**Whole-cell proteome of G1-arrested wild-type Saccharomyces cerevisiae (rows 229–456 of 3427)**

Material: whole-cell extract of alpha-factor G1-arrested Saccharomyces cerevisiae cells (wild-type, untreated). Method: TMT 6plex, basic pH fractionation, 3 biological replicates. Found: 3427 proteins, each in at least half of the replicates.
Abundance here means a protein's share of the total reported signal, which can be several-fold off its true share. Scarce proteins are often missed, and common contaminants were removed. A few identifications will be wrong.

| Rank | Symbol | Protein | Abundance (ppm) |
| --- | --- | --- | --- |
| 229 | RPL17A | Large ribosomal subunit protein uL22A | 940 |
| 230 | ZUO1 | Zuotin | 930 |
| 231 | CYC1 | Cytochrome c isoform 1 | 930 |
| 232 | HIS4 | Histidine biosynthesis trifunctional protein | 920 |
| 233 | NUM1 | Nuclear migration protein NUM1 | 920 |
| 234 | LIA1 | Deoxyhypusine hydroxylase | 920 |
| 235 | CCT3 | T-complex protein 1 subunit gamma | 910 |
| 236 | RPT2 | 26S proteasome regulatory subunit 4 homolog | 910 |
| 237 | PYC1 | Pyruvate carboxylase 1 | 910 |
| 238 | NOP1 | rRNA 2'-O-methyltransferase fibrillarin | 900 |
| 239 | CCT7 | T-complex protein 1 subunit eta | 900 |
| 240 | BGL2 | Glucan 1,3-beta-glucosidase | 900 |
| 241 | COF1 | Cofilin | 900 |
| 242 | CHC1 | Clathrin heavy chain | 890 |
| 243 | RPL31A | Large ribosomal subunit protein eL31A | 890 |
| 244 | YDR341C | Arginine--tRNA ligase, cytoplasmic | 890 |
| 245 | ALD4 | Potassium-activated aldehyde dehydrogenase, mitochondrial | 890 |
| 246 | NUP2 | Nucleoporin NUP2 | 890 |
| 247 | RPL5 | Large ribosomal subunit protein uL18 | 890 |
| 248 | RPS10B | Small ribosomal subunit protein eS10B | 890 |
| 249 | SHM2 | Serine hydroxymethyltransferase, cytosolic | 890 |
| 250 | RPL35A | Large ribosomal subunit protein uL29A | 880 |
| 251 | GLK1 | Glucokinase-1 | 880 |
| 252 | RPS20 | Small ribosomal subunit protein uS10 | 870 |
| 253 | PDA1 | Pyruvate dehydrogenase E1 component subunit alpha, mitochondrial | 870 |
| 254 | NOP56 | Nucleolar protein 56 | 870 |
| 255 | SHP1 | UBX domain-containing protein 1 | 870 |
| 256 | RPL38 | Large ribosomal subunit protein eL38 | 870 |
| 257 | ASN1 | Asparagine synthetase [glutamine-hydrolyzing] 1 | 870 |
| 258 | ADO1 | Adenosine kinase | 870 |
| 259 | ARG7 | Arginine biosynthesis bifunctional protein ArgJ, mitochondrial | 860 |
| 260 | RPS22A | Small ribosomal subunit protein uS8A | 860 |
| 261 | RPL14B | Large ribosomal subunit protein eL14B | 860 |
| 262 | WTM1 | Transcriptional modulator WTM1 | 860 |
| 263 | IDP1 | Isocitrate dehydrogenase [NADP], mitochondrial | 860 |
| 264 | OYE2 | NADPH dehydrogenase 2 | 860 |
| 265 | GFA1 | Glutamine--fructose-6-phosphate aminotransferase [isomerizing] | 850 |
| 266 | NOP58 | Nucleolar protein 58 | 850 |
| 267 | CAM1 | Elongation factor 1-gamma 1 | 840 |
| 268 | MTC1 | Maintenance of telomere capping protein 1 | 840 |
| 269 | HSP26 | Heat shock protein 26 | 840 |
| 270 | CCP1 | Cytochrome c peroxidase, mitochondrial | 840 |
| 271 | RPL20B | Large ribosomal subunit protein eL20B | 830 |
| 272 | ATP5 | ATP synthase subunit 5, mitochondrial | 820 |
| 273 | RPL27A | Large ribosomal subunit protein eL27A | 820 |
| 274 | YGR130C | Uncharacterized protein YGR130C | 820 |
| 275 | URA7 | CTP synthase 1 | 820 |
| 276 | ARI1 | NADPH-dependent aldehyde reductase ARI1 | 810 |
| 277 | SBP1 | Single-stranded nucleic acid-binding protein | 800 |
| 278 | DED81 | Asparagine--tRNA ligase, cytoplasmic | 800 |
| 279 | CDC33 | Eukaryotic translation initiation factor 4E | 800 |
| 280 | SUB2 | ATP-dependent RNA helicase SUB2 | 800 |
| 281 | NIP1 | Eukaryotic translation initiation factor 3 subunit C | 790 |
| 282 | SPF1 | Endoplasmic reticulum transmembrane helix translocase | 790 |
| 283 | EIS1 | Eisosome protein 1 | 780 |
| 284 | MRP8 | Uncharacterized protein MRP8 | 780 |
| 285 | PDX1 | Pyruvate dehydrogenase complex protein X component, mitochondrial | 780 |
| 286 | COR1 | Cytochrome b-c1 complex subunit 1, mitochondrial | 780 |
| 287 | DPM1 | Dolichol-phosphate mannosyltransferase | 780 |
| 288 | CPR3 | Peptidyl-prolyl cis-trans isomerase C, mitochondrial | 770 |
| 289 | PWP1 | Periodic tryptophan protein 1 | 770 |
| 290 | PUB1 | Nuclear and cytoplasmic polyadenylated RNA-binding protein PUB1 | 770 |
| 291 | CYB2 | L-lactate dehydrogenase (cytochrome) | 770 |
| 292 | LEU1 | 3-isopropylmalate dehydratase | 770 |
| 293 | TIF35 | Eukaryotic translation initiation factor 3 subunit G | 760 |
| 294 | SEC21 | Coatomer subunit gamma | 760 |
| 295 | MCR1 | NADH-cytochrome b5 reductase 2 | 760 |
| 296 | RPL16B | Large ribosomal subunit protein uL13B | 760 |
| 297 | RPN2 | 26S proteasome regulatory subunit RPN2 | 760 |
| 298 | MLS1 | Malate synthase 1 | 760 |
| 299 | MIS1 | C-1-tetrahydrofolate synthase, mitochondrial | 760 |
| 300 | CDC37 | Hsp90 co-chaperone Cdc37 | 760 |
| 301 | MNP1 | Large ribosomal subunit protein bL12m | 750 |
| 302 | GVP36 | Protein GVP36 | 750 |
| 303 | LEU4 | 2-isopropylmalate synthase | 750 |
| 304 | TY2B-C | Transposon Ty2-C Gag-Pol polyprotein | 750 |
| 305 | ERG6 | Sterol 24-C-methyltransferase ERG6 | 750 |
| 306 | ARB1 | ABC transporter ATP-binding protein ARB1 | 740 |
| 307 | LYS9 | Saccharopine dehydrogenase [NADP(+), L-glutamate-forming] | 740 |
| 308 | SAC6 | Fimbrin | 740 |
| 309 | SBA1 | Co-chaperone protein SBA1 | 730 |
| 310 | MMF1 | Protein MMF1, mitochondrial | 730 |
| 311 | DLD1 | D-lactate dehydrogenase [cytochrome] 1, mitochondrial | 730 |
| 312 | RPS28B | Small ribosomal subunit protein eS28B | 730 |
| 313 | PEP4 | Saccharopepsin | 730 |
| 314 | FSH1 | Family of serine hydrolases 1 | 720 |
| 315 | ILV2 | Acetolactate synthase catalytic subunit, mitochondrial | 720 |
| 316 | CAJ1 | Protein CAJ1 | 720 |
| 317 | ZPR1 | Zinc finger chaperone ZPR1 | 720 |
| 318 | MBF1 | Multiprotein-bridging factor 1 | 720 |
| 319 | RIB3 | 3,4-dihydroxy-2-butanone 4-phosphate synthase | 720 |
| 320 | YDL124W | NADPH-dependent alpha-keto amide reductase | 720 |
| 321 | RPS15 | Small ribosomal subunit protein uS19 | 710 |
| 322 | PDR5 | Pleiotropic ABC efflux transporter of multiple drugs | 710 |
| 323 | SHM1 | Serine hydroxymethyltransferase, mitochondrial | 710 |
| 324 | CRN1 | Coronin-like protein | 710 |
| 325 | SUP45 | Eukaryotic peptide chain release factor subunit 1 | 700 |
| 326 | HSP78 | Heat shock protein 78, mitochondrial | 700 |
| 327 | BFR2 | Protein BFR2 | 700 |
| 328 | YRA1 | RNA annealing protein YRA1 | 700 |
| 329 | SOD2 | Superoxide dismutase [Mn], mitochondrial | 700 |
| 330 | ATP3 | ATP synthase subunit gamma, mitochondrial | 690 |
| 331 | RPL21A | Large ribosomal subunit protein eL21A | 690 |
| 332 | RPB2 | DNA-directed RNA polymerase II subunit RPB2 | 690 |
| 333 | SAM4 | Homocysteine S-methyltransferase 2 | 690 |
| 334 | RPS29B | Small ribosomal subunit protein uS14B | 690 |
| 335 | PAA1 | Polyamine N-acetyltransferase 1 | 680 |
| 336 | RPS16A | Small ribosomal subunit protein uS9A | 680 |
| 337 | PRO3 | Pyrroline-5-carboxylate reductase | 680 |
| 338 | SES1 | Serine--tRNA ligase, cytoplasmic | 680 |
| 339 | SDH1 | Succinate dehydrogenase [ubiquinone] flavoprotein subunit, mitochondrial | 680 |
| 340 | HYR1 | Glutathione peroxidase-like peroxiredoxin HYR1 | 680 |
| 341 | RPC40 | DNA-directed RNA polymerases I and III subunit RPAC1 | 680 |
| 342 | LPD1 | Dihydrolipoyl dehydrogenase, mitochondrial | 680 |
| 343 | TCP1 | T-complex protein 1 subunit alpha | 680 |
| 344 | TIF34 | Eukaryotic translation initiation factor 3 subunit I | 670 |
| 345 | RPL42B | Large ribosomal subunit protein eL42B | 670 |
| 346 | RPL25 | Large ribosomal subunit protein uL23 | 670 |
| 347 | CIT1 | Citrate synthase, mitochondrial | 670 |
| 348 | MCA1 | Metacaspase-1 | 670 |
| 349 | NCL1 | Multisite-specific tRNA:(cytosine-C(5))-methyltransferase | 670 |
| 350 | FDH1 | Formate dehydrogenase 1 | 660 |
| 351 | DEF1 | RNA polymerase II degradation factor 1 | 660 |
| 352 | PET10 | Protein PET10 | 660 |
| 353 | SEC14 | SEC14 cytosolic factor | 660 |
| 354 | GAS1 | 1,3-beta-glucanosyltransferase GAS1 | 660 |
| 355 | ARO8 | Aromatic/aminoadipate aminotransferase 1 | 650 |
| 356 | HIS7 | Imidazole glycerol phosphate synthase hisHF | 650 |
| 357 | FKS1 | 1,3-beta-glucan synthase component FKS1 | 650 |
| 358 | TUB1 | Tubulin alpha-1 chain | 650 |
| 359 | IMH1 | Golgin IMH1 | 650 |
| 360 | SST2 | Protein SST2 | 650 |
| 361 | YNL208W | Uncharacterized protein YNL208W | 650 |
| 362 | BCY1 | cAMP-dependent protein kinase regulatory subunit | 650 |
| 363 | NOG1 | Nucleolar GTP-binding protein 1 | 650 |
| 364 | FRD1 | Fumarate reductase 1 | 650 |
| 365 | RTN1 | Reticulon-like protein 1 | 640 |
| 366 | CCT6 | T-complex protein 1 subunit zeta | 640 |
| 367 | ECM33 | Cell wall protein ECM33 | 640 |
| 368 | GCD11 | Eukaryotic translation initiation factor 2 subunit gamma | 640 |
| 369 | DAK1 | Dihydroxyacetone kinase 1 | 640 |
| 370 | NAP1 | Nucleosome assembly protein | 640 |
| 371 | RDL1 | Thiosulfate:glutathione sulfurtransferase | 630 |
| 372 | PBI2 | Protease B inhibitor 2 | 630 |
| 373 | ATP4 | ATP synthase subunit 4, mitochondrial | 630 |
| 374 | NUP57 | Nucleoporin NUP57 | 630 |
| 375 | ACH1 | Acetyl-CoA hydrolase | 620 |
| 376 | RPL37B | Large ribosomal subunit protein eL37B | 620 |
| 377 | NPL3 | Serine/arginine (SR)-type shuttling mRNA binding protein NPL3 | 620 |
| 378 | TPA1 | Prolyl 3,4-dihydroxylase TPA1 | 620 |
| 379 | RPT4 | 26S proteasome subunit RPT4 | 620 |
| 380 | SEC17 | Alpha-soluble NSF attachment protein | 620 |
| 381 | PSE1 | Importin subunit beta-3 | 620 |
| 382 | SLA2 | Protein SLA2 | 620 |
| 383 | DBP2 | ATP-dependent RNA helicase DBP2 | 620 |
| 384 | ARG4 | Argininosuccinate lyase | 610 |
| 385 | ADE57 | Bifunctional purine biosynthetic protein ADE5,7 | 610 |
| 386 | ERG13 | Hydroxymethylglutaryl-CoA synthase | 610 |
| 387 | MDN1 | Midasin | 610 |
| 388 | USO1 | Intracellular protein transport protein USO1 | 610 |
| 389 | NTF2 | Nuclear transport factor 2 | 610 |
| 390 | ARO3 | Phospho-2-dehydro-3-deoxyheptonate aldolase, phenylalanine-inhibited | 610 |
| 391 | ASC1 | Small ribosomal subunit protein RACK1 | 610 |
| 392 | TIM44 | Mitochondrial import inner membrane translocase subunit TIM44 | 610 |
| 393 | CPS1 | Carboxypeptidase S | 610 |
| 394 | CLU1 | Clustered mitochondria protein 1 | 600 |
| 395 | RSC6 | Chromatin structure-remodeling complex protein RSC6 | 600 |
| 396 | KES1 | Oxysterol-binding protein homolog 4 | 600 |
| 397 | RPS8A | Small ribosomal subunit protein eS8A | 600 |
| 398 | PLB1 | Lysophospholipase 1 | 600 |
| 399 | CCT8 | T-complex protein 1 subunit theta | 600 |
| 400 | NSP1 | Nucleoporin NSP1 | 600 |
| 401 | HSP82 | ATP-dependent molecular chaperone HSP82 | 600 |
| 402 | RNR4 | Ribonucleoside-diphosphate reductase small chain 2 | 600 |
| 403 | RPO21 | DNA-directed RNA polymerase II subunit RPB1 | 600 |
| 404 | BAT1 | Branched-chain-amino-acid aminotransferase, mitochondrial | 590 |
| 405 | GRX1 | Glutaredoxin-1 | 590 |
| 406 | SNQ2 | Protein SNQ2 | 590 |
| 407 | HAS1 | ATP-dependent RNA helicase HAS1 | 590 |
| 408 | NUP159 | Nucleoporin NUP159 | 590 |
| 409 | RPL33A | Large ribosomal subunit protein eL33A | 580 |
| 410 | PEP1 | Vacuolar protein sorting/targeting protein VPS10 | 580 |
| 411 | RPT1 | 26S proteasome regulatory subunit 7 homolog | 580 |
| 412 | ARO2 | Chorismate synthase ARO2 | 580 |
| 413 | TPD3 | Protein phosphatase PP2A regulatory subunit A | 580 |
| 414 | LYS12 | Homoisocitrate dehydrogenase, mitochondrial | 580 |
| 415 | PRX1 | Peroxiredoxin PRX1, mitochondrial | 580 |
| 416 | RPL8B | Large ribosomal subunit protein eL8B | 580 |
| 417 | GCS1 | ADP-ribosylation factor GTPase-activating protein GCS1 | 580 |
| 418 | MSC1 | Meiotic sister chromatid recombination protein 1 | 580 |
| 419 | GCN20 | Protein GCN20 | 580 |
| 420 | TDH1 | Glyceraldehyde-3-phosphate dehydrogenase 1 | 570 |
| 421 | PUF6 | Pumilio homology domain family member 6 | 570 |
| 422 | SMT3 | Ubiquitin-like protein SMT3 | 570 |
| 423 | SSO2 | Protein SSO2 | 570 |
| 424 | CCT4 | T-complex protein 1 subunit delta | 570 |
| 425 | RPP1A | Large ribosomal subunit protein P1A | 570 |
| 426 | HSP42 | Heat shock protein 42 | 570 |
| 427 | RIM1 | Single-stranded DNA-binding protein RIM1, mitochondrial | 570 |
| 428 | KGD1 | 2-oxoglutarate dehydrogenase, mitochondrial | 570 |
| 429 | RPN5 | 26S proteasome regulatory subunit RPN5 | 570 |
| 430 | PAF1 | RNA polymerase II-associated protein 1 | 560 |
| 431 | YSA1 | ADP-ribose pyrophosphatase | 560 |
| 432 | SEC16 | COPII coat assembly protein SEC16 | 560 |
| 433 | VMA10 | V-type proton ATPase subunit G | 560 |
| 434 | ADE16 | Bifunctional purine biosynthesis protein ADE16 | 560 |
| 435 | PTC2 | Protein phosphatase 2C homolog 2 | 560 |
| 436 | SEC27 | Coatomer subunit beta' | 560 |
| 437 | TCB3 | Tricalbin-3 | 560 |
| 438 | MAS2 | Mitochondrial-processing peptidase subunit alpha | 560 |
| 439 | RSC8 | Chromatin structure-remodeling complex protein RSC8 | 560 |
| 440 | PHB1 | Prohibitin-1 | 560 |
| 441 | LYS2 | L-2-aminoadipate reductase | 560 |
| 442 | COX4 | Cytochrome c oxidase subunit 4, mitochondrial | 560 |
| 443 | GLY1 | Low specificity L-threonine aldolase | 550 |
| 444 | RVS167 | Reduced viability upon starvation protein 167 | 550 |
| 445 | UBC1 | Ubiquitin-conjugating enzyme E2 1 | 550 |
| 446 | IDH1 | Isocitrate dehydrogenase [NAD] subunit 1, mitochondrial | 550 |
| 447 | DSK2 | Ubiquitin domain-containing protein DSK2 | 540 |
| 448 | SER1 | Phosphoserine aminotransferase | 540 |
| 449 | TWF1 | Twinfilin-1 | 540 |
| 450 | COP1 | Coatomer subunit alpha | 540 |
| 451 | VAC8 | Vacuolar protein 8 | 540 |
| 452 | ILV3 | Dihydroxy-acid dehydratase, mitochondrial | 540 |
| 453 | HOM3 | Aspartokinase | 540 |
| 454 | EBP2 | rRNA-processing protein EBP2 | 540 |
| 455 | BNA1 | 3-hydroxyanthranilate 3,4-dioxygenase | 540 |
| 456 | PRP43 | Pre-mRNA-splicing factor ATP-dependent RNA helicase PRP43 | 530 |